# Mus musculus Mgat4d – Alpha-1,3-mannosyl-glycoprotein 4-beta-N-acetylglucosaminyltransferase-like protein MGAT4D [Q9D4R2]

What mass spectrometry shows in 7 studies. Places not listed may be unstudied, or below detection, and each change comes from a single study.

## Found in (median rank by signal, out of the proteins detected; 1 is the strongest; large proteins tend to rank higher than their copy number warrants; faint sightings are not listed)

- round spermatids — #1600 of 6100 (2 studies, 1400 to 1700)
- testis — #2500 of 5900 (3 studies, 1700 to 3200)

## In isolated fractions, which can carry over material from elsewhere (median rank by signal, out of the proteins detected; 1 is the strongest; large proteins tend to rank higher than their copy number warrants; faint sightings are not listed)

- pachytene/diplotene/diakinesis spermatocytes, chromatin — #320 of 2000 (1 study)

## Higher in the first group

- early pachytene vs zygotene spermatocytes [sorted male germ cells from mouse testis]: 11× (n=3)

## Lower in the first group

- NHWD870 (4 mg/kg, 3 weeks) vs untreated [testis of six-week-old male C57 mice]: 1.4× (n=3)